Staphylococcus aureus SAOUHSC_01821 (N6_Mtase domain-containing protein)

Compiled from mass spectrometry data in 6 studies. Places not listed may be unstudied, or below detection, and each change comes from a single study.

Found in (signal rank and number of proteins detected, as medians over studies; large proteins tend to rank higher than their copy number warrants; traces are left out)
* cultured cells [#590 of 1500 (5 studies, 450 to 640)]

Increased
* Staphylococcus aureus USA300 JE2 strains grown in Mueller-Hinton broth; monensin-resistant mutant 2 vs susceptible parent strain: 1.4× (n=2)
* Staphylococcus aureus USA300 JE2 strains grown in Mueller-Hinton broth; monensin-resistant mutant 3 vs susceptible parent strain: 1.4× (n=2)
* Staphylococcus aureus USA300 JE2 strains grown in Mueller-Hinton broth; monensin-resistant mutant 4 vs susceptible parent strain: 1.4× (n=2)